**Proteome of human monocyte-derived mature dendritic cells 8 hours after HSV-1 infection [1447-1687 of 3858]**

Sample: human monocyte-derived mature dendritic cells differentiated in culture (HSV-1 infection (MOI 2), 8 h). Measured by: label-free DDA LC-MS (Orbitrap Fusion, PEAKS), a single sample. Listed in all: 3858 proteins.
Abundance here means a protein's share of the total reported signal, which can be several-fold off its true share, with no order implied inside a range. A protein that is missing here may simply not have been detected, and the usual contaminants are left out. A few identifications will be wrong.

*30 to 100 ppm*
ATP-binding cassette sub-family F member 1 (ABCF1) [Q8NE71]; Lysophosphatidylserine lipase ABHD12 (ABHD12) [Q8N2K0]; Medium-chain specific acyl-CoA dehydrogenase, mitochondrial (ACADM) [P11310]; Apoptotic chromatin condensation inducer in the nucleus (ACIN1) [E7EQT4]; Peroxisomal acyl-coenzyme A oxidase 3 (ACOX3) [O15254]; Medium-chain acyl-CoA ligase ACSF2, mitochondrial (ACSF2) [Q96CM8]; Acetyl-coenzyme A synthetase, cytoplasmic (ACSS2) [Q9NR19]; Adipose-secreted signaling protein (ADISSP) [Q9GZN8].
Adenosine kinase (ADK) [P55263]; Adenylosuccinate lyase (ADSL) [A0A1B0GWJ0]; S-adenosylhomocysteine hydrolase-like protein 1 (AHCYL1) [O43865]; Adenosylhomocysteinase 3 (AHCYL2) [Q96HN2]; A-kinase anchor protein 13 (AKAP13) [H0YMW2]; Delta-aminolevulinic acid dehydratase (ALAD) [P13716]; Aldehyde dehydrogenase X, mitochondrial (ALDH1B1) [P30837]; AMP deaminase 2 (AMPD2) [Q01433].
AP-1 complex subunit gamma-1 (AP1G1) [O43747]; AP-1 complex subunit sigma-2 (AP1S2) [P56377]; AP-3 complex subunit mu-1 (AP3M1) [Q9Y2T2]; Apolipoprotein L2 (APOL2) [J3KQL8]; ADP-ribosylation factor 1 (ARF1) [P84077]; ADP-ribosylation factor 3 (ARF3) [P61204]; E3 ubiquitin-protein ligase ARIH1 (ARIH1) [Q9Y4X5]; Actin-related protein 2/3 complex subunit 5-like protein (ARPC5L) [Q9BPX5].
Activating signal cointegrator 1 complex subunit 3 (ASCC3) [Q8N3C0]; Sarcoplasmic/endoplasmic reticulum calcium ATPase 3 (ATP2A3) [Q93084]; Galactosylgalactosylxylosylprotein 3-beta-glucuronosyltransferase (B3GAT3) [G3V150]; BRISC and BRCA1-A complex member 2 (BABAM2) [Q9NXR7]; Bcl-2-like protein 1 (BCL2L1) [Q5QP56]; Bleomycin hydrolase (BLMH) [Q13867]; BLOC-1-related complex subunit 8 (BORCS8) [Q96FH0]; BRI3-binding protein (BRI3BP) [Q8WY22].
Protein BRICK1 (BRK1) [Q8WUW1]; BRO1 domain-containing protein BROX (BROX) [Q5VW32]; CAD protein (CAD) [F8VPD4]; Calcium/calmodulin-dependent protein kinase (CaM kinase) II delta isoform CRA_e (CAMK2D) [D6R938]; Histone-arginine methyltransferase CARM1 (CARM1) [Q86X55]; Caspase (CASP1) [G3V169]; E3 ubiquitin-protein ligase CBL (CBL) [P22681]; Coiled-coil domain-containing protein 124 (CCDC124) [Q96CT7].
Parafibromin (CDC73) [Q6P1J9]; Chitinase domain-containing protein 1 (CHID1) [Q9BWS9]; Probable cytosolic iron-sulfur protein assembly protein CIAO1 (CIAO1) [O76071]; Anamorsin (CIAPIN1) [Q6FI81]; H(+)/Cl(-) exchange transporter 7 (CLCN7) [P51798]; CCHC-type zinc finger nucleic acid binding protein (CNBP) [P62633]; COMM domain-containing protein 6 (COMMD6) [Q7Z4G1]; COP9 signalosome complex subunit 5 (COPS5) [Q92905].
COP9 signalosome complex subunit 6 (COPS6) [Q7L5N1]; Oxygen-dependent coproporphyrinogen-III oxidase, mitochondrial (CPOX) [P36551]; Quinone oxidoreductase (CRYZ) [Q08257]; Cleavage stimulation factor subunit 2 (CSTF2) [P33240]; Catenin (Cadherin-associated protein) alpha 1 102kDa isoform CRA_a (CTNNA1) [G3XAM7]; Cullin-1 (CUL1) [Q13616]; Capsid vertex component 2 (CVC2) [P10209] from Human herpesvirus 1; Sterol 26-hydroxylase, mitochondrial (CYP27A1) [Q02318].
Cytochrome P450 2S1 (CYP2S1) [Q96SQ9]; Dynactin subunit 3 (DCTN3) [X6RCK5]; ATP-dependent RNA helicase DDX19A (DDX19A) [Q9NUU7]; ATP-dependent RNA helicase DDX39A (DDX39A) [O00148]; ATP-dependent RNA helicase DDX42 (DDX42) [Q86XP3]; Putative dehydrogenase/reductase SDR family member 4-like 1 (DHRS4L1) [P0CG22]; Diablo IAP-binding mitochondrial protein (DIABLO) [Q9NR28]; Disks large-associated protein 4 (DLGAP4) [Q9Y2H0].
DnaJ homolog subfamily A member 2 (DNAJA2) [O60884]; Dedicator of cytokinesis protein 8 (DOCK8) [Q8NF50]; Dr1-associated corepressor (DRAP1) [Q14919]; Cytoplasmic dynein 1 light intermediate chain 1 (DYNC1LI1) [Q9Y6G9]; Ethylmalonyl-CoA decarboxylase (ECHDC1) [Q9NTX5]; Peroxisomal bifunctional enzyme (EHHADH) [Q08426]; Translation initiation factor eIF2B subunit alpha (EIF2B1) [Q14232]; Eukaryotic translation initiation factor 5 (EIF5) [P55010].
Engulfment and cell motility protein 1 (ELMO1) [Q92556]; Endoplasmic reticulum-Golgi intermediate compartment protein 1 (ERGIC1) [Q969X5]; FAS-associated factor 2 (FAF2) [Q96CS3]; Oxaloacetate tautomerase FAHD1, mitochondrial (FAHD1) [Q6P587]; Protein FAM162A (FAM162A) [F8W7Q4]; Protein FAM98B (FAM98B) [Q52LJ0]; Protocadherin Fat 4 (FAT4) [Q6V0I7]; Low affinity immunoglobulin gamma Fc region receptor II-b (FCGR2B) [P31994].
Cyclin-G-associated kinase (GAK) [O14976]; UDP-glucose 4-epimerase (GALE) [Q14376]; Glutamine amidotransferase-like class 1 domain-containing protein 1 (GATD1) [Q8NB37]; Glutamate--cysteine ligase catalytic subunit (GCLC) [P48506]; Gamma-glutamyl hydrolase (GGH) [Q92820]; Envelope glycoprotein I (gI) [P06487] from Human herpesvirus 1; Glycerol kinase (GK) [P32189]; Putative oxidoreductase GLYR1 (GLYR1) [K7EMM8].
GEM-interacting protein (GMIP) [Q9P107]; GMP reductase (GMPR2) [H0YNJ6]; Golgin subfamily A member 5 (GOLGA5) [Q8TBA6]; G-rich sequence factor 1 (GRSF1) [Q12849]; Gasdermin domain containing 1 isoform CRA_d (GSDMD) [G3V1A6]; Host cell factor 1 (HCFC1) [P51610]; Tyrosine-protein kinase (HCK) [J3KPD6]; DNA replication helicase (HELI) [P10189] from Human herpesvirus 1.
Adenosine 5'-monophosphoramidase HINT2 (HINT2) [Q9BX68]; Huntingtin-interacting protein 1 (HIP1) [O00291]; 11-beta-hydroxysteroid dehydrogenase 1 (HSD11B1) [P28845]; Estradiol 17-beta-dehydrogenase 11 (HSD17B11) [D6RCD0]; Hydroxysteroid dehydrogenase-like protein 2 (HSDL2) [Q6YN16]; Intercellular adhesion molecule 3 (ICAM3) [P32942]; Isocitrate dehydrogenase [NAD] subunit beta, mitochondrial (IDH3B) [O43837]; Insulin-like growth factor 2 mRNA-binding protein 2 (IGF2BP2) [Q9Y6M1].
Scaffold protein ILK (ILK) [Q13418]; Inverted formin-2 (INF2) [Q27J81]; Integrin alpha-5 (ITGA5) [P08648]; Inosine triphosphate pyrophosphatase (ITPA) [Q9BY32]; Inositol 1,4,5-trisphosphate-gated calcium channel ITPR1 (ITPR1) [Q14643]; Alpha-ketoglutarate dehydrogenase component 4 (KGD4) [P82909]; Uncharacterized protein KIAA1671 (KIAA1671) [Q9BY89]; Kinesin light chain 1 (KLC1) [G3V3H3].
Importin subunit alpha-5 (KPNA1) [P52294]; Kynurenine--oxoglutarate transaminase 3 (KYAT3) [Q6YP21]; Lysozyme C (LYZ) [P61626]; Dolichyl-diphosphooligosaccharide--protein glycosyltransferase subunit MAGT1 (MAGT1) [Q9H0U3]; Mitogen-activated protein kinase 14 (MAPK14) [Q16539]; Muscleblind-like protein 1 (MBNL1) [H7C4T5]; Motile sperm domain-containing protein 2 (MOSPD2) [Q8NHP6]; Mitochondrial peptide methionine sulfoxide reductase (MSRA) [Q9UJ68].
C-1-tetrahydrofolate synthase, cytoplasmic (MTHFD1) [P11586]; N-alpha-acetyltransferase 10 (NAA10) [P41227]; Glutamine-dependent NAD(+) synthetase (NADSYN1) [Q6IA69]; Neutrophil cytosol factor 1 (NCF1) [P14598]; BOS complex subunit NCLN (NCLN) [Q969V3]; Nicastrin (NCSTN) [Q92542]; Nuclear distribution protein nudE homolog 1 (NDE1) [Q9NXR1]; NADH dehydrogenase [ubiquinone] 1 alpha subcomplex subunit 5 (NDUFA5) [H7BYD0].
NADH dehydrogenase [ubiquinone] 1 alpha subcomplex subunit 9, mitochondrial (NDUFA9) [Q16795]; NADH dehydrogenase [ubiquinone] 1 beta subcomplex subunit 9 (NDUFB9) [Q9Y6M9]; Glycylpeptide N-tetradecanoyltransferase 1 (NMT1) [P30419]; BOS complex subunit NOMO3 (NOMO3) [P69849]; Neuroplastin (NPTN) [Q9Y639]; FMR1-interacting protein NUFIP2 (NUFIP2) [Q7Z417]; Nuclear pore complex protein Nup133 (NUP133) [Q8WUM0]; Nuclear pore complex protein Nup214 (NUP214) [P35658].
Protein OS-9 (OS9) [Q13438]; 3-oxoacyl-[acyl-carrier-protein] synthase, mitochondrial (OXSM) [Q9NWU1]; 4'-phosphopantetheine phosphatase (PANK4) [Q9NVE7]; Poly(A)-specific ribonuclease PARN (PARN) [O95453]; Protein PBDC1 (PBDC1) [Q9BVG4]; [Pyruvate dehydrogenase (acetyl-transferring)] kinase isozyme 3, mitochondrial (PDK3) [Q15120]; Prefoldin subunit 4 (PFDN4) [Q9NQP4]; Prefoldin subunit 6 (PFDN6) [O15212].
Glycerol-3-phosphate phosphatase (PGP) [A6NDG6]; Membrane-associated progesterone receptor component 2 (PGRMC2) [O15173]; Peptidyl-prolyl cis-trans isomerase NIMA-interacting 1 (PIN1) [Q13526]; Serine/threonine-protein kinase N1 (PKN1) [Q16512]; Urokinase plasminogen activator surface receptor (PLAUR) [Q03405]; DNA-directed RNA polymerases I II and III subunit RPABC3 (POLR2H) [C9JLU1]; Peptidyl-prolyl cis-trans isomerase-like 1 (PPIL1) [Q9Y3C6]; Protein phosphatase 1B (PPM1B) [O75688].
Protein phosphatase 1 regulatory subunit 14B (PPP1R14B) [Q96C90]; Serine/threonine-protein phosphatase 2A 65 kDa regulatory subunit A beta isoform (PPP2R1B) [P30154]; Serine/threonine-protein phosphatase 4 catalytic subunit (PPP4C) [P60510]; Serine/threonine-protein phosphatase (PPP5C) [H0YDU8]; Serine/threonine-protein phosphatase 6 regulatory subunit 1 (PPP6R1) [Q9UPN7]; cAMP-dependent protein kinase type II-alpha regulatory subunit (PRKAR2A) [P13861]; Protein kinase C beta type (PRKCB) [P05771]; DNA-dependent protein kinase catalytic subunit (PRKDC) [P78527].
Ribose-phosphate pyrophosphokinase 3 (PRPS1L1) [P21108]; Ribose-phosphate pyrophosphokinase 2 (PRPS2) [P11908]; 26S proteasome non-ATPase regulatory subunit 5 (PSMD5) [Q16401]; Paraspeckle component 1 (PSPC1) [Q8WXF1]; Tyrosine-protein phosphatase non-receptor type 12 (PTPN12) [Q05209]; Receptor-type tyrosine-protein phosphatase eta (PTPRJ) [A0A087WTK0]; Rab11 family-interacting protein 1 (RAB11FIP1) [Q6WKZ4]; Ras-related protein Rab-1B (RAB1B) [Q9H0U4].
Geranylgeranyl transferase type-2 subunit alpha (RABGGTA) [Q92696]; RNA-binding protein 39 (RBM39) [Q14498]; Radixin (RDX) [P35241]; Transcription factor RelB (RELB) [Q01201]; Regulator of G-protein signaling 10 (RGS10) [O43665]; GTP-binding protein Rheb (RHEB) [Q15382]; Receptor-interacting serine/threonine-protein kinase 2 (RIPK2) [O43353]; Oxygen-regulated protein 1 (RP1) [A0A1B0GUH0].
Replication protein A 70 kDa DNA-binding subunit (RPA1) [P27694]; Ribosomal protein eS27-like (RPS27L) [Q71UM5]; Protein RUFY3 (RUFY3) [Q7L099]; Phosphatidylinositol-3-phosphatase SAC1 (SACM1L) [Q9NTJ5]; Small COPII coat GTPase SAR1A (SAR1A) [Q9NR31]; Lysosome membrane protein 2 (SCARB2) [Q14108]; Scinderin (SCIN) [Q9Y6U3]; Stromal cell-derived factor 2-like protein 1 (SDF2L1) [Q9HCN8].
Signal peptidase complex catalytic subunit SEC11 (SEC11A) [H0YNG3]; SEC23-interacting protein (SEC23IP) [Q9Y6Y8]; Translocation protein SEC62 (SEC62) [Q99442]; Selenoprotein F (SELENOF) [A0A087X1G7]; Selenoprotein T (SELENOT) [A0A087WVA1]; Sialic acid-binding Ig-like lectin 7 (SIGLEC7) [Q9Y286]; Long-chain fatty acid transport protein 1 (SLC27A1) [Q6PCB7]; Zinc transporter ZIP11 (SLC39A11) [Q8N1S5].
U5 small nuclear ribonucleoprotein 40 kDa protein (SNRNP40) [Q96DI7]; Sorting nexin-11 (SNX11) [Q9Y5W9]; Sorting nexin-8 (SNX8) [Q9Y5X2]; Sortilin (SORT1) [Q99523]; C-Jun-amino-terminal kinase-interacting protein 4 (SPAG9) [O60271]; Kunitz-type protease inhibitor 1 (SPINT1) [O43278]; Signal peptide peptidase-like 2A (SPPL2A) [Q8TCT8]; Sepiapterin reductase (SPR) [P35270].
Proto-oncogene tyrosine-protein kinase Src (SRC) [P12931]; Signal recognition particle subunit SRP54 (SRP54) [P61011]; Signal recognition particle subunit SRP68 (SRP68) [Q9UHB9]; Signal recognition particle subunit SRP72 (SRP72) [O76094]; Signal recognition particle receptor subunit alpha (SRPRA) [P08240]; Signal recognition particle receptor subunit beta (SRPRB) [Q9Y5M8]; Stromal interaction molecule 1 (STIM1) [Q13586]; Stomatin-like protein 2 mitochondrial (STOML2) [A0A087WYB4].
Syntaxin-11 (STX11) [O75558]; FACT complex subunit SPT16 (SUPT16H) [Q9Y5B9]; Surfeit locus protein 4 (SURF4) [O15260]; TATA-binding protein-associated factor 2N (TAF15) [Q92804]; Tax1-binding protein 3 (TAX1BP3) [O14907]; Transcription elongation regulator 1 (TCERG1) [O14776]; Protein TFG (TFG) [Q92734]; Thimet oligopeptidase (THOP1) [P52888].
Nucleolysin TIAR (TIAL1) [Q01085]; Calcium load-activated calcium channel (TMCO1) [Q9UM00]; Cell cycle control protein 50A (TMEM30A) [Q9NV96]; Protein disulfide-isomerase TMX3 (TMX3) [Q96JJ7]; Thiopurine S-methyltransferase (TPMT) [P51580]; Transformer-2 protein homolog alpha (TRA2A) [Q13595]; Heat shock protein 75 kDa, mitochondrial (TRAP1) [Q12931]; Trafficking protein particle complex subunit 3 (TRAPPC3) [O43617].
Tetratricopeptide repeat protein 1 (TTC1) [Q99614]; Tubulin alpha-4A chain (TUBA4A) [P68366]; TYRO protein tyrosine kinase-binding protein (TYROBP) [X6RGC9]; Ubiquitin-protein ligase E3C (UBE3C) [Q15386]; Ubiquitin carboxyl-terminal hydrolase isozyme L3 (UCHL3) [P15374]; Ubiquitin-fold modifier-conjugating enzyme 1 (UFC1) [Q9Y3C8]; DNA polymerase catalytic subunit (UL30) [P04293] from Human herpesvirus 1; Envelope protein UL45 (UL45) [P10229] from Human herpesvirus 1.
Uroporphyrinogen decarboxylase (UROD) [P06132]; Protein US2 (US2) [P06485] from Human herpesvirus 1; Ubiquitin carboxyl-terminal hydrolase 9X (USP9X) [Q93008]; Vesicle-associated membrane protein 8 (VAMP8) [Q9BV40]; Vesicle-associated membrane protein-associated protein B/C (VAPB) [O95292]; Intermembrane lipid transfer protein VPS13C (VPS13C) [Q709C8]; Vacuolar protein sorting-associated protein 16 homolog (VPS16) [Q9H269]; Vacuolar protein sorting-associated protein 4A (VPS4A) [Q9UN37].
Zinc finger CCHC domain-containing protein 8 (ZCCHC8) [Q6NZY4].